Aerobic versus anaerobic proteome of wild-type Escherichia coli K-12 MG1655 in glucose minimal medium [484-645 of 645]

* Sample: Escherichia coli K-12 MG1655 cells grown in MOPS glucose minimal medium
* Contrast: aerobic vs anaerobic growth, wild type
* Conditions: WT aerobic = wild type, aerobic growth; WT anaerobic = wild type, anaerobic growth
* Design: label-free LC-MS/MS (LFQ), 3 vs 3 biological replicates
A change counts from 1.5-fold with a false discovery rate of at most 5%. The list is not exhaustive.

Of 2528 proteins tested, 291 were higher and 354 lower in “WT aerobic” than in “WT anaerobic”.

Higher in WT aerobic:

| gene name | fold | same direction in |
| --- | --- | --- |
| yejL | 1.7-fold | 3/3 |
| purK | 1.7-fold | 3/3 |
| rlmN | 1.7-fold | 3/3 |
| trhP | 1.7-fold | 3/3 |
| dinI | 1.7-fold | 3/3 |
| mltA | 1.6-fold | 3/3 |
| ybbO | 1.6-fold | 3/3 |
| ispH | 1.6-fold | 3/3 |
| hisJ | 1.6-fold | 3/3 |
| ghxP | 1.6-fold | 3/3 |
| ssb | 1.6-fold | 3/3 |
| cysN | 1.6-fold | 3/3 |
| msrC | 1.6-fold | 3/3 |
| fadB | 1.6-fold | 3/3 |
| thiC | 1.6-fold | 3/3 |
| truA | 1.6-fold | 3/3 |
| kefG | 1.6-fold | 3/3 |
| yciF | 1.6-fold | 3/3 |
| bioB | 1.6-fold | 3/3 |
| otsB | 1.6-fold | 3/3 |
| thiE | 1.6-fold | 3/3 |
| amyA | 1.6-fold | 3/3 |
| mnmG | 1.6-fold | 3/3 |
| yhcM | 1.6-fold | 3/3 |
| hmp | 1.6-fold | 3/3 |
| lysP | 1.6-fold | 3/3 |
| aceB | 1.6-fold | 3/3 |
| aroM | 1.6-fold | 3/3 |
| potG | 1.6-fold | 3/3 |
| grcA | 1.6-fold | 3/3 |
| yaaA | 1.6-fold | 3/3 |
| tsaD | 1.5-fold | 3/3 |
| nuoI | 1.5-fold | 3/3 |
| fnr | 1.5-fold | 3/3 |
| ubiD | 1.5-fold | 3/3 |
| ilvB | 1.5-fold | 3/3 |
| maeB | 1.5-fold | 3/3 |
| carB | 1.5-fold | 3/3 |
| secG | 1.5-fold | 3/3 |
| rsmG | 1.5-fold | 3/3 |
| cutF | 1.5-fold | 3/3 |
| waaC | 1.5-fold | 3/3 |
| trmB | 1.5-fold | 3/3 |
| grxD | 1.5-fold | 3/3 |

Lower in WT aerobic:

| gene | fold | same direction in |
| --- | --- | --- |
| cysZ | 1.9-fold | 3/3 |
| glpX | 1.9-fold | 3/3 |
| ypfH | 1.9-fold | 3/3 |
| eno | 1.9-fold | 3/3 |
| pyrC | 1.9-fold | 3/3 |
| sad | 1.9-fold | 3/3 |
| rcnR | 1.9-fold | 3/3 |
| agp | 1.9-fold | 3/3 |
| ogt | 1.9-fold | 3/3 |
| tdh | 1.9-fold | 3/3 |
| arnB | 1.9-fold | 3/3 |
| yfiA | 1.9-fold | 3/3 |
| proXp-y | 1.9-fold | 3/3 |
| eptB | 1.9-fold | 3/3 |
| ybjT | 1.9-fold | 3/3 |
| ygiY | 1.8-fold | 3/3 |
| nhaR | 1.8-fold | 3/3 |
| nsrR | 1.8-fold | 3/3 |
| pflA | 1.8-fold | 3/3 |
| gapA | 1.8-fold | 3/3 |
| cecR | 1.8-fold | 3/3 |
| dapF | 1.8-fold | 3/3 |
| pspE | 1.8-fold | 3/3 |
| frmB | 1.8-fold | 3/3 |
| dadA | 1.8-fold | 3/3 |
| prpD | 1.8-fold | 3/3 |
| skp | 1.8-fold | 3/3 |
| ilvG | 1.8-fold | 3/3 |
| sodC | 1.8-fold | 3/3 |
| moaC | 1.8-fold | 3/3 |
| htrA | 1.8-fold | 3/3 |
| menD | 1.8-fold | 3/3 |
| yaiW | 1.8-fold | 3/3 |
| mtfA | 1.8-fold | 3/3 |
| yjgM | 1.8-fold | 3/3 |
| rbsA | 1.8-fold | 3/3 |
| dppD | 1.8-fold | 3/3 |
| ybjX | 1.8-fold | 3/3 |
| rihA | 1.8-fold | 3/3 |
| slyA | 1.8-fold | 3/3 |
| cytR | 1.8-fold | 3/3 |
| yraR | 1.8-fold | 3/3 |
| nadA | 1.8-fold | 3/3 |
| yciI | 1.8-fold | 3/3 |
| ygiS | 1.7-fold | 3/3 |
| dppF | 1.7-fold | 3/3 |
| yccU | 1.7-fold | 3/3 |
| pxpC | 1.7-fold | 3/3 |
| qmcA | 1.7-fold | 3/3 |
| ydcL | 1.7-fold | 3/3 |
| fba | 1.7-fold | 3/3 |
| ushA | 1.7-fold | 3/3 |
| gsiB | 1.7-fold | 3/3 |
| ybjI | 1.7-fold | 3/3 |
| fsaA | 1.7-fold | 3/3 |
| lpoB | 1.7-fold | 3/3 |
| rnpA | 1.7-fold | 3/3 |
| upp | 1.7-fold | 3/3 |
| hslV | 1.7-fold | 3/3 |
| yceH | 1.7-fold | 3/3 |
| lit | 1.7-fold | 3/3 |
| ptsI | 1.7-fold | 3/3 |
| pspA | 1.7-fold | 3/3 |
| mog | 1.7-fold | 3/3 |
| dcyD | 1.7-fold | 3/3 |
| rseB | 1.7-fold | 3/3 |
| yjbQ | 1.7-fold | 3/3 |
| yjiA | 1.7-fold | 3/3 |
| srlR | 1.7-fold | 3/3 |
| pabC | 1.6-fold | 3/3 |
| fucR | 1.6-fold | 3/3 |
| qor | 1.6-fold | 3/3 |
| kbl | 1.6-fold | 3/3 |
| pyrB | 1.6-fold | 3/3 |
| yciT | 1.6-fold | 3/3 |
| aroF | 1.6-fold | 3/3 |
| prs | 1.6-fold | 3/3 |
| alsB | 1.6-fold | 3/3 |
| pgi | 1.6-fold | 3/3 |
| cysK | 1.6-fold | 3/3 |
| rlmF | 1.6-fold | 3/3 |
| yiiM | 1.6-fold | 3/3 |
| tam | 1.6-fold | 3/3 |
| yeaD | 1.6-fold | 3/3 |
| uraA | 1.6-fold | 3/3 |
| yqgE | 1.6-fold | 3/3 |
| uxaC | 1.6-fold | 3/3 |
| yihD | 1.6-fold | 3/3 |
| ybhB | 1.6-fold | 3/3 |
| ybdG | 1.6-fold | 3/3 |
| ppnP | 1.6-fold | 3/3 |
| glpQ | 1.6-fold | 3/3 |
| ptsG | 1.6-fold | 3/3 |
| pckA | 1.6-fold | 3/3 |
| yhhX | 1.6-fold | 3/3 |
| yigW | 1.6-fold | 3/3 |
| yeaO | 1.6-fold | 3/3 |
| aroD | 1.6-fold | 3/3 |
| hexR | 1.6-fold | 3/3 |
| gudD | 1.6-fold | 3/3 |
| yeeN | 1.6-fold | 3/3 |
| yhdH | 1.6-fold | 3/3 |
| lptE | 1.6-fold | 3/3 |
| yebE | 1.5-fold | 3/3 |
| prfA | 1.5-fold | 3/3 |
| moaD | 1.5-fold | 3/3 |
| artP | 1.5-fold | 3/3 |
| yecA | 1.5-fold | 3/3 |
| dkgA | 1.5-fold | 3/3 |
| kdgK | 1.5-fold | 3/3 |
| ppiA | 1.5-fold | 3/3 |
| manA | 1.5-fold | 3/3 |
| yegH | 1.5-fold | 3/3 |
| mgtA | 1.5-fold | 3/3 |
| yffB | 1.5-fold | 3/3 |
| yigL | 1.5-fold | 3/3 |
| glgC | 1.5-fold | 3/3 |
| infA | 1.5-fold | 3/3 |